== Chlorocebus sabaeus EIF3M – Eukaryotic translation initiation factor 3 subunit M [A0A0D9QYY5] ==

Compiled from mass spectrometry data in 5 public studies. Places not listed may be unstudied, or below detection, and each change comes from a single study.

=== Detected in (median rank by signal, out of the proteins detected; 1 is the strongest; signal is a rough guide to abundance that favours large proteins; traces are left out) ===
- COS-7 cells: #1100 of 7900 (1 study)
- Vero E6 cells: #1800 of 6100 (1 study)
- Vero E6 cells (Chlorocebus sabaeus with Severe acute respiratory syndrome coronavirus 2): #1500 of 4300 (4 studies, 1100 to 2500)